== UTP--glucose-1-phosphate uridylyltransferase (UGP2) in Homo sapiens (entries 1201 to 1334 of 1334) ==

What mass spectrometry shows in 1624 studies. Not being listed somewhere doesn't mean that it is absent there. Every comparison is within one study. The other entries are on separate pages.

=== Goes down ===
* human iPSC-derived NGN2-induced glutamatergic neurons; differentiation time point 10 vs time point 1: 2.4-fold (n=2)
* H9 human embryonic stem cells differentiating into induced neurons by NGN2 induction; day 1 vs day 0 of neuronal differentiation: 1.3-fold (n=2)
* H9 human embryonic stem cells differentiating into induced neurons by NGN2 induction; day 2 vs day 0 of neuronal differentiation: 2-fold (n=2)
* H9 human embryonic stem cells differentiating into induced neurons by NGN2 induction; day 4 vs day 0 of neuronal differentiation: 3.3-fold (n=2)
* H9 human embryonic stem cells differentiating into induced neurons by NGN2 induction; day 6 vs day 0 of neuronal differentiation: 4.5-fold (n=2); this study has 3 more such comparisons
* human iPSC-derived NGN2-induced glial-free excitatory neurons (igNeurons) differentiated from iPSCs; 9 days of differentiation vs undifferentiated iPSCs: 5.4-fold (n=3)
* human iPSC-derived NGN2-induced glial-free excitatory neurons (igNeurons) differentiated from iPSCs; day 40 neurons vs undifferentiated iPSCs: 7.7-fold (n=3)
* human iPSC-derived cells carrying doxycycline-inducible NGN2, cultured feeder-free; day 7 of neuronal induction vs undifferentiated iPSCs: 2.1-fold (n=3)
* human iPSC-derived cells carrying doxycycline-inducible NGN2, cultured feeder-free; day 14 of neuronal induction vs undifferentiated iPSCs: 2.8-fold (n=3)
* small extracellular vesicles from the supernatant of human iPSC-derived astrocytes; TNFα and IL-1β stimulation (14 days) vs unstimulated: 1.7-fold (n=5)
* decellularized extracellular matrix deposited by iPSC-derived cardiac fibroblasts; pro-fibrotic conditions (no bFGF, higher seeding density) vs control (bFGF): 2-fold (n=3)
* human iPSC-derived endothelial cells vs human induced pluripotent stem cells; iPSC-derived endothelial cells (day 21) vs undifferentiated iPSCs: 4.4-fold (n=3)
* human induced pluripotent stem cells differentiated into keratinocytes in culture; day 17 of differentiation vs day 0: 3.2-fold (n=5)
* human KOLF2.1J iPSCs differentiated into neurons in culture; day 3 of neuronal differentiation vs undifferentiated iPSCs: 2.5-fold (n=5)
* human KOLF2.1J iPSCs differentiated into neurons in culture; day 7 of neuronal differentiation vs undifferentiated iPSCs: 2.9-fold (n=5)
* human KOLF2.1J iPSCs differentiated into neurons in culture; day 10 of neuronal differentiation vs undifferentiated iPSCs: 2.7-fold (n=5)
* human KOLF2.1J iPSCs differentiated into neurons in culture; day 14 of neuronal differentiation vs undifferentiated iPSCs: 2.7-fold (n=5); this study has 2 more such comparisons
* human NGN3-inducible iPSC-derived neurons (NGN3m line) differentiated in culture; day 3 vs day 0 of doxycycline-induced NGN3 differentiation: 1.7-fold (n=3)
* human NGN3-inducible iPSC-derived neurons (NGN3m line) differentiated in culture; day 5 vs day 0 of doxycycline-induced NGN3 differentiation: 3.8-fold (n=3)
* human NGN3-inducible iPSC-derived neurons (NGN3m line) differentiated in culture; day 5 vs day 3 of doxycycline-induced NGN3 differentiation: 2.3-fold (n=3)
* human Ff-I01 iPSCs differentiated into hepatocyte-like cells in 2D culture; day 4 of differentiation vs day 0 iPSCs: 3.6-fold (n=2)
* human Ff-I01 iPSCs differentiated into hepatocyte-like cells in 2D culture; day 7 of differentiation vs day 0 iPSCs: 7.8-fold (n=3)
* human Ff-I01 iPSCs differentiated into hepatocyte-like cells in 2D culture; day 9 of differentiation vs day 0 iPSCs: 7.6-fold (n=3)
* human Ff-I01 iPSCs differentiated into hepatocyte-like cells in 2D culture; day 11 of differentiation vs day 0 iPSCs: 8.1-fold (n=3); this study has 3 more such comparisons
* human K029A melanoma cells; chronic BRAF-inhibitor resistant vs parental, both DMSO-treated: 2-fold (n=3)
* human K562 chronic myeloid leukemia cells and their imatinib-resistant derivative ImR; imatinib-resistant ImR vs parental K562, both drug-free: 2.1-fold (n=4)
* immortalized human KM155C25 skeletal muscle satellite cells; differentiation day 3 (72 h) vs proliferating myoblasts (day -1): 1.3-fold (n=3)
* liver tissue from patients with hepatocellular carcinoma; hepatocellular carcinoma tumor vs adjacent non-tumor tissue: 4.6-fold (n=124)
* liver tissue of hepatocellular carcinoma patients; hepatocellular carcinoma tumor vs matched adjacent non-tumor tissue: 2.8-fold (n=8)
* formalin-fixed paraffin-embedded liver tissue from patients with hepatocellular carcinoma; lymphocyte-rich hepatocellular carcinoma vs adjacent normal tissue: 3.3-fold (n=13)
* immune cell-depleted cell pellets (tumor, hepatocyte and stromal cells) from liver tissue of patients with hepatocellular carcinoma; hepatocellular carcinoma tumor vs adjacent non-tumorous liver: 5.6-fold (n=29)
* RIPA-soluble protein fraction of human liver tissue; severe alcohol-related hepatitis vs healthy liver: 2.9-fold (n=11)
* RIPA-soluble protein fraction of human liver tissue; severe alcohol-related hepatitis vs alcohol-related cirrhosis: 2-fold (n=12)
* human LNCaP prostate cancer cells vs human RWPE-1 benign prostate epithelial cells; LNCaP prostate cancer cells vs benign RWPE-1 cells, both in MEM: 2.8-fold (n=3)
* early-stage non-small cell lung cancer tumours; large cell neuroendocrine carcinoma vs adenocarcinoma: 1.5-fold (n=10)
* human MDA-MB-231 breast cancer cells vs human MCF-10A breast epithelial cells; MDA-MB-231 triple-negative breast cancer cells vs non-tumorigenic MCF-10A cells: 1.6-fold (n=9)
* WHO grade I meningioma tumour tissue from patients; formalin-fixed paraffin-embedded vs fresh frozen preservation: 1.8-fold (n=8)
* human iPSC-derived patterned motor neurons; differentiation time point 10 vs time point 1: 6.3-fold (n=2)
* monocyte-derived myeloid cells from healthy human blood donors; CAF-induced MDSC vs immature dendritic cells: 1.9-fold (n=3)
* chromatin-enriched fraction of human H9 naive pluripotent stem cells; DNMT3L knockout vs wild type: 2-fold (n=3)
* neural progenitor cells differentiated from human induced pluripotent stem cells vs human induced pluripotent stem cells; neural progenitor cells vs pluripotent stem cells: 28-fold (n=6)
* 3D neural stem cell spheroids derived from human SBAD2 iPSCs by neural induction vs human SBAD2 induced pluripotent stem cells; day 21 neural stem cells vs day 0 iPSCs: 7.8-fold (n=5)
* formalin-fixed paraffin-embedded pancreas tissue from people; pancreatoblastoma vs normal: 1.5-fold (n=9)
* human SH-SY5Y neuroblastoma cells; retinoic acid in 10% FBS for 6 days vs undifferentiated: 1.5-fold (n=3)
* human SH-SY5Y neuroblastoma cells; differentiation for 10 days vs undifferentiated, wild type: 1.5-fold (n=3)
* skin tape strips from adults with moderate-to-severe atopic dermatitis, abrocitinib arm; abrocitinib 4 weeks vs before treatment, lesional skin: 1.8-fold (n=11)
* formalin-fixed paraffin-embedded soft tissue sarcoma tumours from patients; leiomyosarcoma vs undifferentiated pleomorphic sarcoma: 1.9-fold (n=10)
* human pluripotent stem cells differentiating into cerebral organoids; 4 days vs 0 min of differentiation: 3-fold (n=4)
* human pluripotent stem cells differentiating into cerebral organoids; 8 days vs 0 min of differentiation: 4.2-fold (n=4)
* human SW620 colorectal cancer cells; oxaliplatin vs untreated, both with OGT knockdown: 1.9-fold (n=3)
* in vitro stimulated primary human T cells; chronic vs acute stimulation at day 6: 2.8-fold (n=3)
* in vitro stimulated primary human T cells; chronic vs acute stimulation at day 8: 4.9-fold (n=3)
* human naive pluripotent stem cells differentiated in 2D culture toward trophectoderm; 2% DMSO vs N2B27 medium without DMSO: 1.5-fold
* tumour interstitial fluid from human skin tumour biopsies; squamous cell carcinoma vs basal cell carcinoma: 3.3-fold (n=7)
* human U-2 OS osteosarcoma cells; CPSF6 knockdown vs non-silencing control, both at 37 °C: 2.7-fold (n=4)
* human U-2 OS osteosarcoma cells; CPSF6 knockdown vs non-silencing control, both at 32 °C: 2.6-fold (n=4)
* human U-2 OS osteosarcoma cells; CPSF6 knockdown vs non-silencing control, both at 39 °C: 2.4-fold (n=4)
* human UM-Chor1 chordoma cells expressing Cas9; TBXT-inhibiting DARPin D4 vs control DARPin E3_5, both with non-targeting sgRNA: 4.2-fold (n=3)
* human UM-Chor1 chordoma cells expressing Cas9; TBXT-inhibiting DARPin D4 vs control DARPin E3_5, both with IGFBP3 knockout: 3.6-fold (n=3)
* urothelial bladder cancer tissue from patients; stage T2-T3 grade 3 vs stage Ta grade 1 tumours: 1.5-fold (n=6)

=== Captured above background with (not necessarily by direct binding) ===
* anti-FLAG pull-downs from human 293 cells transfected with FLAG-AK2 vs anti-FLAG pull-downs from human 293 cells transfected with empty vector; FLAG-AK2 pull-down vs empty vector pull-down, both SDA crosslinked in cells: 2.7-fold (n=3)
* anti-FLAG pull-downs from human CHLA-266 atypical teratoid rhabdoid tumor cells; 3xFLAG-AMBRA1 pull-down vs 3xFLAG alone, both with pevonedistat: 3-fold (n=5)
* biotinylated DNA pull-downs from nuclear extracts of human glioblastoma stem cells; IQGAP3 promoter region 1 DNA pull-down vs control pull-down: 5.2-fold (n=2)
* APEX2 proximity-labelling streptavidin pull-downs from human HEK293 Flp-In T-REx cells; APEX2-ULK1 vs APEX2 alone, both with non-targeting siRNA: 7.5-fold (n=3)
* APEX2 proximity-labelling streptavidin pull-downs from human HEK293 Flp-In T-REx cells; APEX2-ULK1 vs APEX2 alone, both with FIP200 siRNA: 2.5-fold (n=3)
* anti-p53 (DO1) RIME pull-downs from nuclei of human HepG2 cells; p53 pull-down vs IgG control, in starvation medium: quantified only in p53 starvation (n=3)
* human L3.6pl pancreatic cancer cells; 3D spheroids (tumor-initiating cell enriched) vs 2D culture: 1.6-fold (n=2)
* anti-ISG15 immunoprecipitates from human MDA-MB-231 breast cancer cells; ISG15 pull-down in wild-type vs ISG15 knockout cells: quantified only in wild type (n=2)
* anti-ISG15 immunoprecipitates from human MDA-MB-231 breast cancer cells; ISG15 pull-down in wild-type vs UBE2L6 (UBC8) knockout cells: quantified only in wild type (n=2)
* anti-GFP nanobody pull-downs from nuclear extracts of human U2OS cells; YFP-PML pull-down vs wild-type control pull-down, both treated with 1 uM arsenic for 2 h: quantified only in YFP-PML arsenic (n=4)
* APEX2 proximity-labelling streptavidin pull-downs from human U2OS Flp-In T-REx cells expressing mitochondria-anchored FRB-FIS1; APEX2-ULK1 wild type vs APEX2 alone, both tethered to mitochondria: 5.3-fold (n=3)

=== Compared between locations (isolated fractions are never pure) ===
* Homo sapiens A549 cells; late vs early endosomes, infected without amphotericin B: 1.7-fold higher (n=3)
* Homo sapiens; primary adipocytes vs stromal vascular fraction: 6.6-fold lower (n=7)
* guanidine-HCl extracts of thoracic aortic aneurysm tissue from patients; anion exchange early peak vs protein extract: 2.6-fold lower (n=3)
* guanidine-HCl extracts of thoracic aortic aneurysm tissue from patients; anion exchange late peak vs early peak: 2.8-fold higher (n=3)
* extracellular vesicles isolated by density gradient from postmortem brain tissue of individuals with Alzheimer's disease; density fraction 4 (endo-lysosomal-enriched EVs) vs fraction 1 (plasma membrane-enriched EVs): 1.9-fold lower (n=8)
* extracellular vesicles isolated by density gradient from postmortem brain tissue of individuals with Alzheimer's disease; density fraction 8 vs fraction 1: 2.5-fold lower (n=5)
* Homo sapiens; cancer-associated fibroblasts vs cancer cell lines: 1.8-fold higher (n=3)
* Homo sapiens CD4+ T cells; nucleus vs cytosol, resting cells: 4.4-fold lower (n=3)
* Homo sapiens CD4+ T cells; membrane/organelle fraction vs cytosol, resting cells: 2.7-fold lower (n=3)
* cortical brain tissue of healthy adult humans; isolated cerebral vessels vs bulk cortical tissue: 4.3-fold lower (n=4)
* conditioned medium of human DiFi colorectal cancer cells; exomeres vs extracellular vesicle pellet, 2D culture: 7.4-fold higher (n=3)
* conditioned medium of human DiFi colorectal cancer cells; exomeres vs extracellular vesicle pellet, 3D culture: 6-fold higher (n=3)
* conditioned medium of human DiFi colorectal cancer cells grown in a 3D hollow-fiber bioreactor; non-vesicular fraction vs small EVs: 8-fold higher (n=4)
* Homo sapiens; embryonic stem cells vs foreskin fibroblasts: 2.7-fold higher (n=3)
* laser-capture microdissected formalin-fixed lung tissue from humans; epithelium overlying fibroblastic foci vs IPF alveoli: 2.1-fold higher (n=11)
* laser-microdissected epithelial cells from human fallopian tube lesions and high-grade serous carcinoma; FOXJ1-positive vs FOXJ1-negative epithelium: 1.6-fold higher (n=25)
* Homo sapiens; fibroblasts vs embryonic stem cells: 6.5-fold lower (n=3)
* laser-capture microdissected formalin-fixed lung tissue from humans; fibroblastic foci vs IPF alveoli: 3.5-fold higher (n=12)
* Homo sapiens; fibroblasts vs iPSCs: 2.4-fold lower (n=3)
* Homo sapiens; foreskin fibroblasts vs H9 embryonic stem cells: 2.6-fold lower (n=3)
* Homo sapiens; foreskin fibroblasts vs HS980 embryonic stem cells: 1.9-fold lower (n=3)
* Homo sapiens foreskin fibroblasts; nuclear vs cytoplasmic fraction, mock-infected: 9.1-fold lower (n=3)
* Homo sapiens; tumor cell regions vs cancer-associated fibroblast regions: 1.6-fold higher (n=3)
* Homo sapiens; HCT116 vs HCT15 cells, both with BSA vehicle: 2.6-fold lower (n=6)
* Homo sapiens HEK293F cells; nuclear fraction vs cytoplasmic fraction: 11-fold lower (n=4)
* Homo sapiens; hepatic stellate cells vs hepatocytes: 14-fold lower (n=3)
* Homo sapiens; HepG2 cells vs PH5CH hepatocytes: 2.7-fold higher (n=3)
* Homo sapiens; HT-29 cells vs iPSCs: 3.8-fold lower (n=3)
* Homo sapiens; Huh-7 Lunet hepatoma cells vs HEK293 cells: 4.5-fold higher (n=4)
* Homo sapiens; HUVECs vs iPSCs: 7.9-fold lower (n=3)
* Homo sapiens; hiPS cells vs HEK293 cells, both carrying inducible KRAB-dCas9: 20-fold higher (n=3)
* sorted cells of the IDH1-mutant astrocytoma-derived line LGG275 after growth factor withdrawal; CD44-negative GLAST-negative oligodendrocyte-like cells vs CD44-positive GLAST-positive astrocyte-like cells: 1.6-fold lower (n=3)
* Homo sapiens; liver sinusoidal endothelial cells vs hepatocytes: 21-fold lower (n=3)
* Homo sapiens; low-density vs normal-density neutrophils, both from G-CSF-treated donors: 1.7-fold lower (n=6)
* Homo sapiens; MCF-7 vs HEK293 cells: 1.9-fold higher (n=3)
* extracellular vesicles from human MDA-MB-231 breast cancer cells; MoVes vs small EVs: 2.4-fold higher (n=3)
* human neural stem cells; nucleus vs whole cell input: 4.4-fold lower (n=4)
* human neural stem cells; nucleus vs cytosol: 6.1-fold lower (n=4)
* Homo sapiens; PC3 vs 22RV1 cells, both vehicle controls in full medium: 4.4-fold higher (n=2)
* Homo sapiens; RKO cells vs iPSCs: 7.2-fold lower (n=3)
* human SW480 colorectal cancer cells; large extracellular vesicles vs cell lysate: 1.9-fold higher (n=3)
* human SW480 colorectal cancer cells; small membrane-bound remnants vs cell lysate: 3-fold higher (n=3)
* human SW620 colorectal cancer cells; small extracellular vesicles vs cell lysate: 2.3-fold lower (n=3)

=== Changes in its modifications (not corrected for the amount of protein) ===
* K177 acetylation (Q16851): human HAP1 cells; HDAC3 knockout with catalytically inactive HDAC3 vs wild type: 1.5-fold lower (n=3)
* K431 acetylation (Q16851): human HAP1 cells; HDAC3 knockout with catalytically inactive HDAC3 vs wild type: 1.5-fold lower (n=3)
* K91 acetylation (Q16851): human HAP1 cells; HDAC3 knockout with catalytically inactive HDAC3 vs wild type: 1.6-fold lower (n=3)
* S13 phosphorylation (Q16851): human HaCaT cells; 10% serum (10 min) vs untreated: 2.1-fold higher (n=4)
* S13 phosphorylation (Q16851): human foreskin fibroblast HFF-1 cells; monkeypox virus infection (24 h) vs mock: quantified only in MPXV 24 h (n=5)
* S13 phosphorylation (Q16851): human ML-1 cells; 10% serum (10 min) vs untreated: 1.5-fold higher (n=4)
* S13 phosphorylation (Q16851): human MM.1S multiple myeloma cells; 18 nM carfilzomib (24 h) vs DMSO: 13-fold higher (n=3)
* S13 phosphorylation (Q16851): human PANC-1 pancreatic carcinoma cells; vvDD-IL2 vaccinia virus infection vs mock: 5.8-fold higher (n=4)
* S13 phosphorylation (Q16851): human retinal pigment epithelial cells; USP7 inhibitor (2 h) vs untreated: 1.7-fold higher (n=3)
* S13 phosphorylation (Q16851): human retinal pigment epithelial cells; okadaic acid vs untreated: 1.6-fold higher (n=3)
* S13 phosphorylation (Q16851): human RPE-1 retinal pigment epithelial cells; DYRK1A(WT)-SFB overexpression vs parental: 1.9-fold higher (n=4)
* S13 phosphorylation (Q16851): human RPE-1 retinal pigment epithelial cells; kinase-dead DYRK1A(K188R)-SFB vs wild-type DYRK1A-SFB overexpression: 1.7-fold lower (n=4)
* S13 phosphorylation (Q16851): differentiated human SGBS adipocytes at day 12; 2 µM rosiglitazone vs solvent control: 6.3-fold higher (n=4)
* S13 phosphorylation (Q16851): human pluripotent stem cells differentiating into cerebral organoids; 4 days vs 0 min of differentiation: 1.5-fold lower (n=4)
* S13 phosphorylation (Q16851): human pluripotent stem cells differentiating into cerebral organoids; 8 days vs 0 min of differentiation: 1.7-fold lower (n=4)
* S13 phosphorylation (Q16851): human U2OS osteosarcoma cells; ionizing irradiation vs untreated, urea lysis: 3.3-fold higher (n=3)
* S13 phosphorylation (Q16851): human U2OS osteosarcoma cells; ionizing irradiation vs untreated, RNA-Bee lysis: 3.2-fold higher (n=3)
* S435 phosphorylation (Q16851): human pluripotent stem cells differentiating into cerebral organoids; 4 days vs 0 min of differentiation: 3.2-fold lower (n=4)
* S435 phosphorylation (Q16851): human pluripotent stem cells differentiating into cerebral organoids; 8 days vs 0 min of differentiation: 4-fold lower (n=4)
* T51 phosphorylation (Q16851): human DLD-1 cells; 10% serum (10 min) vs untreated: 6.7-fold higher (n=4)